Daphnia magna Isocitrate dehydrogenase (APZ42_020907) [A0A164X3A6]

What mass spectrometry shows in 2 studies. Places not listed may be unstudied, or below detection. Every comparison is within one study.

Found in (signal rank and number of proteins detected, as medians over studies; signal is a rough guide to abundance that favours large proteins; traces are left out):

- whole body  #50 of 4400 (1 study)
- whole organism  #55 of 2300 (1 study)
- gut  #140 of 5000 (1 study)